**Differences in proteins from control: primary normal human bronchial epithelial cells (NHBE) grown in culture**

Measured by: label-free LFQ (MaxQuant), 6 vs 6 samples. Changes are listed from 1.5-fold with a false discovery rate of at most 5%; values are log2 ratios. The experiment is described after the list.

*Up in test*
{"Gene name": "N", "Organism": "Severe acute respiratory syndrome coronavirus", "Log2 ratio": "+10.6", "Replicates agreeing": "6/6"}
{"Gene name": "S", "Organism": "Severe acute respiratory syndrome coronavirus 2", "Log2 ratio": "+5.4", "Replicates agreeing": "6/6"}
{"Gene name": "M", "Organism": "Severe acute respiratory syndrome coronavirus", "Log2 ratio": "+4.6", "Replicates agreeing": "3/3"}
{"Gene name": "NMES1", "Organism": "Homo sapiens", "Log2 ratio": "+2.2", "Replicates agreeing": "6/6"}
{"Gene name": "PLAT", "Organism": "Homo sapiens", "Log2 ratio": "+2.1", "Replicates agreeing": "5/5"}
{"Gene name": "S100P", "Organism": "Homo sapiens", "Log2 ratio": "+2.1", "Replicates agreeing": "6/6"}
{"Gene name": "GLUL", "Organism": "Homo sapiens", "Log2 ratio": "+2.0", "Replicates agreeing": "6/6"}
{"Gene name": "MAB21L4", "Organism": "Homo sapiens", "Log2 ratio": "+1.9", "Replicates agreeing": "6/6"}
{"Gene name": "STEAP4", "Organism": "Homo sapiens", "Log2 ratio": "+1.9", "Replicates agreeing": "6/6"}
{"Gene name": "MMP1", "Organism": "Homo sapiens", "Log2 ratio": "+1.9", "Replicates agreeing": "5/5"}
{"Gene name": "LCN2", "Organism": "Homo sapiens", "Log2 ratio": "+1.8", "Replicates agreeing": "6/6"}
{"Gene name": "FCSK", "Organism": "Homo sapiens", "Log2 ratio": "+1.7", "Replicates agreeing": "3/3"}
{"Gene name": "KLK6", "Organism": "Homo sapiens", "Log2 ratio": "+1.6", "Replicates agreeing": "5/6"}
{"Gene name": "IGFL1", "Organism": "Homo sapiens", "Log2 ratio": "+1.6", "Replicates agreeing": "5/5"}
{"Gene name": "HIF1AN", "Organism": "Homo sapiens", "Log2 ratio": "+1.6", "Replicates agreeing": "5/6"}
{"Gene name": "MTCL1", "Organism": "Homo sapiens", "Log2 ratio": "+1.6", "Replicates agreeing": "6/6"}
{"Gene name": "RDH10", "Organism": "Homo sapiens", "Log2 ratio": "+1.6", "Replicates agreeing": "6/6"}
{"Gene name": "PPP2R5C", "Organism": "Homo sapiens", "Log2 ratio": "+1.5", "Replicates agreeing": "6/6"}
{"Gene name": "C3", "Organism": "Homo sapiens", "Log2 ratio": "+1.5", "Replicates agreeing": "6/6"}
{"Gene name": "MUC1", "Organism": "Homo sapiens", "Log2 ratio": "+1.4", "Replicates agreeing": "6/6"}
{"Gene name": "TJP3", "Organism": "Homo sapiens", "Log2 ratio": "+1.4", "Replicates agreeing": "5/5"}
{"Gene name": "SMOC1", "Organism": "Homo sapiens", "Log2 ratio": "+1.4", "Replicates agreeing": "3/3"}
{"Gene name": "IL36RN", "Organism": "Homo sapiens", "Log2 ratio": "+1.4", "Replicates agreeing": "6/6"}
{"Gene name": "ARL1", "Organism": "Homo sapiens", "Log2 ratio": "+1.4", "Replicates agreeing": "6/6"}
{"Gene name": "IL1B", "Organism": "Homo sapiens", "Log2 ratio": "+1.3", "Replicates agreeing": "6/6"}
{"Gene name": "NDRG2", "Organism": "Homo sapiens", "Log2 ratio": "+1.3", "Replicates agreeing": "6/6"}
{"Gene name": "GPRC5A", "Organism": "Homo sapiens", "Log2 ratio": "+1.3", "Replicates agreeing": "6/6"}
{"Gene name": "MMP9", "Organism": "Homo sapiens", "Log2 ratio": "+1.3", "Replicates agreeing": "6/6"}
{"Gene name": "ICAM1", "Organism": "Homo sapiens", "Log2 ratio": "+1.3", "Replicates agreeing": "6/6"}
{"Gene name": "SAA1", "Organism": "Homo sapiens", "Log2 ratio": "+1.2", "Replicates agreeing": "6/6"}
{"Gene name": "ALDH1A3", "Organism": "Homo sapiens", "Log2 ratio": "+1.2", "Replicates agreeing": "6/6"}
{"Gene name": "PLSCR1", "Organism": "Homo sapiens", "Log2 ratio": "+1.2", "Replicates agreeing": "3/3"}
{"Gene name": "IL1A", "Organism": "Homo sapiens", "Log2 ratio": "+1.2", "Replicates agreeing": "6/6"}
{"Gene name": "PARD6B", "Organism": "Homo sapiens", "Log2 ratio": "+1.2", "Replicates agreeing": "6/6"}
{"Gene name": "LIMK2", "Organism": "Homo sapiens", "Log2 ratio": "+1.2", "Replicates agreeing": "6/6"}
{"Gene name": "SORBS2", "Organism": "Homo sapiens", "Log2 ratio": "+1.1", "Replicates agreeing": "6/6"}
{"Gene name": "SCEL", "Organism": "Homo sapiens", "Log2 ratio": "+1.1", "Replicates agreeing": "6/6"}
{"Gene name": "KLK5", "Organism": "Homo sapiens", "Log2 ratio": "+1.1", "Replicates agreeing": "6/6"}
{"Gene name": "PLAUR", "Organism": "Homo sapiens", "Log2 ratio": "+1.1", "Replicates agreeing": "6/6"}
{"Gene name": "HSD11B1", "Organism": "Homo sapiens", "Log2 ratio": "+1.1", "Replicates agreeing": "6/6"}
{"Gene name": "TRPM6", "Organism": "Homo sapiens", "Log2 ratio": "+1.1", "Replicates agreeing": "6/6"}
{"Gene name": "NDRG4", "Organism": "Homo sapiens", "Log2 ratio": "+1.1", "Replicates agreeing": "5/5"}
{"Gene name": "ESRP2", "Organism": "Homo sapiens", "Log2 ratio": "+1.1", "Replicates agreeing": "6/6"}
{"Gene name": "SEMA3A", "Organism": "Homo sapiens", "Log2 ratio": "+1.0", "Replicates agreeing": "6/6"}
{"Gene name": "DCUN1D3", "Organism": "Homo sapiens", "Log2 ratio": "+1.0", "Replicates agreeing": "4/4"}
{"Gene name": "QSOX1", "Organism": "Homo sapiens", "Log2 ratio": "+1.0", "Replicates agreeing": "6/6"}
{"Gene name": "SERPINB2", "Organism": "Homo sapiens", "Log2 ratio": "+1.0", "Replicates agreeing": "6/6"}
{"Gene name": "GDF15", "Organism": "Homo sapiens", "Log2 ratio": "+1.0", "Replicates agreeing": "6/6"}
{"Gene name": "HCAR3/HCAR2", "Organism": "Homo sapiens", "Log2 ratio": "+1.0", "Replicates agreeing": "6/6"}
{"Gene name": "ADIRF", "Organism": "Homo sapiens", "Log2 ratio": "+1.0", "Replicates agreeing": "6/6"}
{"Gene name": "LRATD2", "Organism": "Homo sapiens", "Log2 ratio": "+1.0", "Replicates agreeing": "6/6"}
{"Gene name": "IL36G", "Organism": "Homo sapiens", "Log2 ratio": "+1.0", "Replicates agreeing": "6/6"}
{"Gene name": "MACC1", "Organism": "Homo sapiens", "Log2 ratio": "+0.9", "Replicates agreeing": "6/6"}
{"Gene name": "CRIP1", "Organism": "Homo sapiens", "Log2 ratio": "+0.9", "Replicates agreeing": "5/5"}
{"Gene name": "USP6NL", "Organism": "Homo sapiens", "Log2 ratio": "+0.9", "Replicates agreeing": "6/6"}
{"Gene name": "GALNT5", "Organism": "Homo sapiens", "Log2 ratio": "+0.9", "Replicates agreeing": "6/6"}
{"Gene name": "ARHGEF10L", "Organism": "Homo sapiens", "Log2 ratio": "+0.9", "Replicates agreeing": "6/6"}
{"Gene name": "HEPHL1", "Organism": "Homo sapiens", "Log2 ratio": "+0.9", "Replicates agreeing": "6/6"}
{"Gene name": "SAMD9", "Organism": "Homo sapiens", "Log2 ratio": "+0.9", "Replicates agreeing": "6/6"}
{"Gene name": "CGN", "Organism": "Homo sapiens", "Log2 ratio": "+0.9", "Replicates agreeing": "6/6"}
{"Gene name": "RBM25", "Organism": "Homo sapiens", "Log2 ratio": "+0.9", "Replicates agreeing": "6/6"}
{"Gene name": "CLTCL1", "Organism": "Homo sapiens", "Log2 ratio": "+0.9", "Replicates agreeing": "5/5"}
{"Gene name": "ACOX3", "Organism": "Homo sapiens", "Log2 ratio": "+0.9", "Replicates agreeing": "6/6"}
{"Gene name": "TMEM132A", "Organism": "Homo sapiens", "Log2 ratio": "+0.9", "Replicates agreeing": "6/6"}
{"Gene name": "SLC6A14", "Organism": "Homo sapiens", "Log2 ratio": "+0.9", "Replicates agreeing": "6/6"}
{"Gene name": "NCCRP1", "Organism": "Homo sapiens", "Log2 ratio": "+0.9", "Replicates agreeing": "6/6"}
{"Gene name": "MYDGF", "Organism": "Homo sapiens", "Log2 ratio": "+0.9", "Replicates agreeing": "6/6"}
{"Gene name": "GABARAPL2", "Organism": "Homo sapiens", "Log2 ratio": "+0.8", "Replicates agreeing": "6/6"}
{"Gene name": "THBD", "Organism": "Homo sapiens", "Log2 ratio": "+0.8", "Replicates agreeing": "5/6"}
{"Gene name": "GIGYF1", "Organism": "Homo sapiens", "Log2 ratio": "+0.8", "Replicates agreeing": "3/3"}
{"Gene name": "RNASE7", "Organism": "Homo sapiens", "Log2 ratio": "+0.8", "Replicates agreeing": "6/6"}
{"Gene name": "SH3KBP1", "Organism": "Homo sapiens", "Log2 ratio": "+0.8", "Replicates agreeing": "6/6"}
{"Gene name": "VPS36", "Organism": "Homo sapiens", "Log2 ratio": "+0.8", "Replicates agreeing": "6/6"}
{"Gene name": "SCD5", "Organism": "Homo sapiens", "Log2 ratio": "+0.8", "Replicates agreeing": "6/6"}
{"Gene name": "COX6C", "Organism": "Homo sapiens", "Log2 ratio": "+0.8", "Replicates agreeing": "5/5"}
{"Gene name": "FLNC", "Organism": "Homo sapiens", "Log2 ratio": "+0.8", "Replicates agreeing": "6/6"}
{"Gene name": "C6orf132", "Organism": "Homo sapiens", "Log2 ratio": "+0.8", "Replicates agreeing": "6/6"}
{"Gene name": "AKAP12", "Organism": "Homo sapiens", "Log2 ratio": "+0.8", "Replicates agreeing": "6/6"}
{"Gene name": "GOLPH3", "Organism": "Homo sapiens", "Log2 ratio": "+0.8", "Replicates agreeing": "6/6"}
{"Gene name": "EPS8L1", "Organism": "Homo sapiens", "Log2 ratio": "+0.8", "Replicates agreeing": "6/6"}
{"Gene name": "RIPK4", "Organism": "Homo sapiens", "Log2 ratio": "+0.7", "Replicates agreeing": "5/5"}
{"Gene name": "DAPP1", "Organism": "Homo sapiens", "Log2 ratio": "+0.7", "Replicates agreeing": "6/6"}
{"Gene name": "HACD2", "Organism": "Homo sapiens", "Log2 ratio": "+0.7", "Replicates agreeing": "5/6"}
{"Gene name": "NEDD8", "Organism": "Homo sapiens", "Log2 ratio": "+0.7", "Replicates agreeing": "6/6"}
{"Gene name": "KIFC3", "Organism": "Homo sapiens", "Log2 ratio": "+0.7", "Replicates agreeing": "6/6"}
{"Gene name": "LPIN1", "Organism": "Homo sapiens", "Log2 ratio": "+0.7", "Replicates agreeing": "6/6"}
{"Gene name": "OTUB2", "Organism": "Homo sapiens", "Log2 ratio": "+0.7", "Replicates agreeing": "6/6"}
{"Gene name": "TPD52L1", "Organism": "Homo sapiens", "Log2 ratio": "+0.7", "Replicates agreeing": "6/6"}
{"Gene name": "PXDN", "Organism": "Homo sapiens", "Log2 ratio": "+0.7", "Replicates agreeing": "6/6"}
{"Gene name": "LMO7", "Organism": "Homo sapiens", "Log2 ratio": "+0.7", "Replicates agreeing": "6/6"}
{"Gene name": "RAB11FIP1", "Organism": "Homo sapiens", "Log2 ratio": "+0.7", "Replicates agreeing": "6/6"}
{"Gene name": "DSG2", "Organism": "Homo sapiens", "Log2 ratio": "+0.7", "Replicates agreeing": "6/6"}
{"Gene name": "SERPINE1", "Organism": "Homo sapiens", "Log2 ratio": "+0.7", "Replicates agreeing": "5/6"}
{"Gene name": "ARPC4", "Organism": "Homo sapiens", "Log2 ratio": "+0.7", "Replicates agreeing": "6/6"}
{"Gene name": "IL1RN", "Organism": "Homo sapiens", "Log2 ratio": "+0.7", "Replicates agreeing": "5/6"}
{"Gene name": "CDC42EP2", "Organism": "Homo sapiens", "Log2 ratio": "+0.7", "Replicates agreeing": "6/6"}
{"Gene name": "PLAU", "Organism": "Homo sapiens", "Log2 ratio": "+0.7", "Replicates agreeing": "6/6"}
{"Gene name": "CEACAM6", "Organism": "Homo sapiens", "Log2 ratio": "+0.7", "Replicates agreeing": "6/6"}
{"Gene name": "SLC44A2", "Organism": "Homo sapiens", "Log2 ratio": "+0.7", "Replicates agreeing": "6/6"}
{"Gene name": "WWC1", "Organism": "Homo sapiens", "Log2 ratio": "+0.7", "Replicates agreeing": "6/6"}
{"Gene name": "FUT3/FUT5/FUT6", "Organism": "Homo sapiens", "Log2 ratio": "+0.7", "Replicates agreeing": "5/5"}
{"Gene name": "KIF13B", "Organism": "Homo sapiens", "Log2 ratio": "+0.7", "Replicates agreeing": "6/6"}
{"Gene name": "FAM3C", "Organism": "Homo sapiens", "Log2 ratio": "+0.7", "Replicates agreeing": "6/6"}
{"Gene name": "RASA1", "Organism": "Homo sapiens", "Log2 ratio": "+0.7", "Replicates agreeing": "6/6"}
{"Gene name": "CRLF3", "Organism": "Homo sapiens", "Log2 ratio": "+0.6", "Replicates agreeing": "6/6"}
{"Gene name": "MARCKSL1", "Organism": "Homo sapiens", "Log2 ratio": "+0.6", "Replicates agreeing": "6/6"}
{"Gene name": "OCLN", "Organism": "Homo sapiens", "Log2 ratio": "+0.6", "Replicates agreeing": "5/6"}
{"Gene name": "PLEKHS1", "Organism": "Homo sapiens", "Log2 ratio": "+0.6", "Replicates agreeing": "6/6"}
{"Gene name": "GRAMD1A", "Organism": "Homo sapiens", "Log2 ratio": "+0.6", "Replicates agreeing": "6/6"}
{"Gene name": "NME6", "Organism": "Homo sapiens", "Log2 ratio": "+0.6", "Replicates agreeing": "5/5"}
{"Gene name": "ABLIM3", "Organism": "Homo sapiens", "Log2 ratio": "+0.6", "Replicates agreeing": "6/6"}
{"Gene name": "SULT2B1", "Organism": "Homo sapiens", "Log2 ratio": "+0.6", "Replicates agreeing": "6/6"}
{"Gene name": "TRIM16", "Organism": "Homo sapiens", "Log2 ratio": "+0.6", "Replicates agreeing": "6/6"}
{"Gene name": "FLOT1", "Organism": "Homo sapiens", "Log2 ratio": "+0.6", "Replicates agreeing": "6/6"}
{"Gene name": "MAP2", "Organism": "Homo sapiens", "Log2 ratio": "+0.6", "Replicates agreeing": "6/6"}
{"Gene name": "ANXA11", "Organism": "Homo sapiens", "Log2 ratio": "+0.6", "Replicates agreeing": "6/6"}
{"Gene name": "SDCBP2", "Organism": "Homo sapiens", "Log2 ratio": "+0.6", "Replicates agreeing": "6/6"}
{"Gene name": "KRT8", "Organism": "Homo sapiens", "Log2 ratio": "+0.6", "Replicates agreeing": "6/6"}
{"Gene name": "FAF1", "Organism": "Homo sapiens", "Log2 ratio": "+0.6", "Replicates agreeing": "6/6"}
{"Gene name": "MCFD2", "Organism": "Homo sapiens", "Log2 ratio": "+0.6", "Replicates agreeing": "5/6"}
{"Gene name": "RAB8B", "Organism": "Homo sapiens", "Log2 ratio": "+0.6", "Replicates agreeing": "6/6"}
{"Gene name": "ZNF766", "Organism": "Homo sapiens", "Log2 ratio": "+0.6", "Replicates agreeing": "6/6"}
{"Gene name": "ITGB8", "Organism": "Homo sapiens", "Log2 ratio": "+0.6", "Replicates agreeing": "6/6"}
{"Gene name": "TOR1B", "Organism": "Homo sapiens", "Log2 ratio": "+0.6", "Replicates agreeing": "6/6"}

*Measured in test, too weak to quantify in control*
{"Gene": "CYBC1", "Description": "Cytochrome b-245 chaperone 1", "Matched species": "Homo sapiens", "Replicates detected": "6/6"}
{"Gene": "1a", "Description": "Replicase polyprotein 1a", "Matched species": "Severe acute respiratory syndrome coronavirus", "Replicates detected": "6/6"}
{"Gene": "ATXN1", "Description": "Ataxin-1", "Matched species": "Homo sapiens", "Replicates detected": "6/6"}
{"Gene": "ATP11C", "Description": "Phospholipid-transporting ATPase IG", "Matched species": "Homo sapiens", "Replicates detected": "5/6"}
{"Gene": "CASKIN2", "Description": "Caskin-2", "Matched species": "Homo sapiens", "Replicates detected": "6/6"}

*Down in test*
{"Gene": "MFAP2", "Log2 ratio": -4.2, "Replicates agreeing": "3/3"}
{"Gene": "GJB2", "Log2 ratio": -1.9, "Replicates agreeing": "6/6"}
{"Gene": "POLR2I", "Log2 ratio": -1.6, "Replicates agreeing": "5/5"}
{"Gene": "PHLDB1", "Log2 ratio": -1.5, "Replicates agreeing": "6/6"}
{"Gene": "ZSCAN18", "Log2 ratio": -1.4, "Replicates agreeing": "5/5"}
{"Gene": "GJA1", "Log2 ratio": -1.4, "Replicates agreeing": "6/6"}
{"Gene": "SLC6A8", "Log2 ratio": -1.4, "Replicates agreeing": "5/6"}
{"Gene": "CD81", "Log2 ratio": -1.3, "Replicates agreeing": "6/6"}
{"Gene": "TENM2", "Log2 ratio": -1.2, "Replicates agreeing": "6/6"}
{"Gene": "ATG101", "Log2 ratio": -1.2, "Replicates agreeing": "6/6"}
{"Gene": "ALDH1A1", "Log2 ratio": -1.2, "Replicates agreeing": "5/5"}
{"Gene": "RRAD", "Log2 ratio": -1.2, "Replicates agreeing": "6/6"}
{"Gene": "FAT2", "Log2 ratio": -1.2, "Replicates agreeing": "6/6"}
{"Gene": "PTMA", "Log2 ratio": -1.1, "Replicates agreeing": "6/6"}
{"Gene": "NTAN1", "Log2 ratio": -1.1, "Replicates agreeing": "6/6"}
{"Gene": "SERINC3", "Log2 ratio": -1.1, "Replicates agreeing": "5/5"}
{"Gene": "DMKN", "Log2 ratio": -1.1, "Replicates agreeing": "5/6"}
{"Gene": "GABARAP", "Log2 ratio": -1.0, "Replicates agreeing": "6/6"}
{"Gene": "RNF25", "Log2 ratio": -1.0, "Replicates agreeing": "5/5"}
{"Gene": "GAMT", "Log2 ratio": -1.0, "Replicates agreeing": "6/6"}
{"Gene": "PTK7", "Log2 ratio": -1.0, "Replicates agreeing": "6/6"}
{"Gene": "CELSR2", "Log2 ratio": -1.0, "Replicates agreeing": "4/4"}
{"Gene": "SLAIN2", "Log2 ratio": -1.0, "Replicates agreeing": "5/6"}
{"Gene": "SYNRG", "Log2 ratio": -1.0, "Replicates agreeing": "6/6"}
{"Gene": "TIMM10", "Log2 ratio": -1.0, "Replicates agreeing": "5/6"}
{"Gene": "NOTCH1", "Log2 ratio": -0.9, "Replicates agreeing": "6/6"}
{"Gene": "NOL11", "Log2 ratio": -0.9, "Replicates agreeing": "6/6"}
{"Gene": "DST", "Log2 ratio": -0.9, "Replicates agreeing": "6/6"}
{"Gene": "MPG", "Log2 ratio": -0.9, "Replicates agreeing": "6/6"}
{"Gene": "RRP1B", "Log2 ratio": -0.9, "Replicates agreeing": "6/6"}
{"Gene": "MYORG", "Log2 ratio": -0.9, "Replicates agreeing": "6/6"}
{"Gene": "UBE2L6", "Log2 ratio": -0.9, "Replicates agreeing": "6/6"}
{"Gene": "CCDC8", "Log2 ratio": -0.9, "Replicates agreeing": "5/5"}
{"Gene": "SP100", "Log2 ratio": -0.9, "Replicates agreeing": "6/6"}
{"Gene": "FAM25G/FAM25C/FAM25A", "Log2 ratio": -0.9, "Replicates agreeing": "5/6"}
{"Gene": "MLST8", "Log2 ratio": -0.9, "Replicates agreeing": "6/6"}
{"Gene": "FGFBP1", "Log2 ratio": -0.8, "Replicates agreeing": "5/6"}
{"Gene": "CSPG4", "Log2 ratio": -0.8, "Replicates agreeing": "6/6"}
{"Gene": "SPOUT1", "Log2 ratio": -0.8, "Replicates agreeing": "4/4"}
{"Gene": "JAG1", "Log2 ratio": -0.8, "Replicates agreeing": "6/6"}
{"Gene": "UTP20", "Log2 ratio": -0.8, "Replicates agreeing": "6/6"}
{"Gene": "CLCN3", "Log2 ratio": -0.8, "Replicates agreeing": "5/5"}
{"Gene": "DCAF8", "Log2 ratio": -0.8, "Replicates agreeing": "6/6"}
{"Gene": "SLC1A4", "Log2 ratio": -0.8, "Replicates agreeing": "6/6"}
{"Gene": "RBM6", "Log2 ratio": -0.8, "Replicates agreeing": "4/4"}
{"Gene": "NTMT1", "Log2 ratio": -0.8, "Replicates agreeing": "5/6"}
{"Gene": "IP6K1", "Log2 ratio": -0.8, "Replicates agreeing": "6/6"}
{"Gene": "CNOT11", "Log2 ratio": -0.8, "Replicates agreeing": "6/6"}
{"Gene": "CLCA2", "Log2 ratio": -0.7, "Replicates agreeing": "6/6"}
{"Gene": "DDB2", "Log2 ratio": -0.7, "Replicates agreeing": "5/6"}
{"Gene": "GPC1", "Log2 ratio": -0.7, "Replicates agreeing": "6/6"}
{"Gene": "NADK2", "Log2 ratio": -0.7, "Replicates agreeing": "6/6"}
{"Gene": "MRPS16", "Log2 ratio": -0.7, "Replicates agreeing": "5/5"}
{"Gene": "MTMR10", "Log2 ratio": -0.7, "Replicates agreeing": "6/6"}
{"Gene": "BAZ2A", "Log2 ratio": -0.7, "Replicates agreeing": "6/6"}
{"Gene": "UBL4A", "Log2 ratio": -0.7, "Replicates agreeing": "6/6"}
{"Gene": "H1-5", "Log2 ratio": -0.7, "Replicates agreeing": "6/6"}
{"Gene": "TRIM65", "Log2 ratio": -0.7, "Replicates agreeing": "6/6"}
{"Gene": "SEMA3C", "Log2 ratio": -0.7, "Replicates agreeing": "6/6"}
{"Gene": "CCNT2", "Log2 ratio": -0.7, "Replicates agreeing": "6/6"}
{"Gene": "PNKP", "Log2 ratio": -0.7, "Replicates agreeing": "6/6"}
{"Gene": "TBC1D15", "Log2 ratio": -0.7, "Replicates agreeing": "6/6"}
{"Gene": "MCM4", "Log2 ratio": -0.7, "Replicates agreeing": "5/5"}
{"Gene": "BACH1", "Log2 ratio": -0.7, "Replicates agreeing": "6/6"}
{"Gene": "RHBDF2", "Log2 ratio": -0.7, "Replicates agreeing": "6/6"}
{"Gene": "SMC2", "Log2 ratio": -0.7, "Replicates agreeing": "6/6"}
{"Gene": "SSU72", "Log2 ratio": -0.7, "Replicates agreeing": "5/5"}
{"Gene": "RPL27A", "Log2 ratio": -0.7, "Replicates agreeing": "6/6"}
{"Gene": "GRN", "Log2 ratio": -0.7, "Replicates agreeing": "6/6"}
{"Gene": "CDK4", "Log2 ratio": -0.7, "Replicates agreeing": "6/6"}
{"Gene": "SDC4", "Log2 ratio": -0.7, "Replicates agreeing": "6/6"}
{"Gene": "LYAR", "Log2 ratio": -0.7, "Replicates agreeing": "6/6"}
{"Gene": "FTSJ3", "Log2 ratio": -0.7, "Replicates agreeing": "6/6"}
{"Gene": "IGFBP2", "Log2 ratio": -0.7, "Replicates agreeing": "5/5"}
{"Gene": "LSM14B", "Log2 ratio": -0.7, "Replicates agreeing": "6/6"}
{"Gene": "PMVK", "Log2 ratio": -0.7, "Replicates agreeing": "6/6"}
{"Gene": "EOGT", "Log2 ratio": -0.7, "Replicates agreeing": "6/6"}
{"Gene": "SPPL2A", "Log2 ratio": -0.6, "Replicates agreeing": "6/6"}
{"Gene": "TBC1D4", "Log2 ratio": -0.6, "Replicates agreeing": "6/6"}
{"Gene": "IRF3", "Log2 ratio": -0.6, "Replicates agreeing": "6/6"}
{"Gene": "SPINT2", "Log2 ratio": -0.6, "Replicates agreeing": "6/6"}
{"Gene": "UBE2F", "Log2 ratio": -0.6, "Replicates agreeing": "5/6"}
{"Gene": "MAX", "Log2 ratio": -0.6, "Replicates agreeing": "5/5"}
{"Gene": "RAB23", "Log2 ratio": -0.6, "Replicates agreeing": "6/6"}
{"Gene": "TOMM20", "Log2 ratio": -0.6, "Replicates agreeing": "6/6"}
{"Gene": "MINPP1", "Log2 ratio": -0.6, "Replicates agreeing": "6/6"}
{"Gene": "AAGAB", "Log2 ratio": -0.6, "Replicates agreeing": "6/6"}
{"Gene": "SDC1", "Log2 ratio": -0.6, "Replicates agreeing": "6/6"}
{"Gene": "STON2", "Log2 ratio": -0.6, "Replicates agreeing": "6/6"}
{"Gene": "COL17A1", "Log2 ratio": -0.6, "Replicates agreeing": "6/6"}
{"Gene": "IGSF3", "Log2 ratio": -0.6, "Replicates agreeing": "6/6"}
{"Gene": "PDS5B", "Log2 ratio": -0.6, "Replicates agreeing": "6/6"}
{"Gene": "CUTA", "Log2 ratio": -0.6, "Replicates agreeing": "5/6"}

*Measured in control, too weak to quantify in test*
{"Symbol": "CETN2/CETN1", "Replicates detected": "6/6"}
{"Symbol": "ANAPC2", "Replicates detected": "6/6"}
{"Symbol": "OTUD1", "Replicates detected": "5/6"}
{"Symbol": "BRCA2", "Replicates detected": "5/6"}
{"Symbol": "CHMP6", "Replicates detected": "5/6"}
{"Symbol": "CDC42EP5", "Replicates detected": "6/6"}
{"Symbol": "SNF8", "Replicates detected": "6/6"}
{"Symbol": "ADARB1", "Replicates detected": "5/6"}
{"Symbol": "NFIB", "Replicates detected": "5/6"}
{"Symbol": "COQ5", "Replicates detected": "6/6"}

What differed: SARS-CoV infection vs mock, both vehicle-treated. Primary normal human bronchial epithelial cells from several donors were rested in growth-factor-free basal medium, given PBS as a vehicle, and infected with SARS-CoV at a multiplicity of 3 or mock-infected. They were harvested 36 h later. Each infected culture is compared with a mock culture from the same donor.

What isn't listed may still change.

Viral nucleoprotein, spike, membrane protein and replicase 1a top the increases. The host response includes interleukin-1β, IL-36 receptor antagonist, MMP1, MMP9, complement C3, lipocalin-2 and S100P. Gap junction proteins connexin 43 (GJA1) and connexin 26 (GJB2) fell.